Title: Equus caballus NIBAN2 – Niban apoptosis regulator 2

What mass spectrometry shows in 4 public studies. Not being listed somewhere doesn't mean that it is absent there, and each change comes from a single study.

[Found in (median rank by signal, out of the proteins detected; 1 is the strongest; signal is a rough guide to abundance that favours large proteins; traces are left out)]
myofibroblasts	no. 200 of 3200 (1 study)
articular cartilage	no. 530 of 3000 (1 study)
endometrium	no. 570 of 2000 (1 study)
superficial digital flexor tendon	no. 1200 of 4600 (1 study)
deep digital flexor tendon	no. 1200 of 3900 (1 study)
common digital extensor tendon	no. 1400 of 3800 (1 study)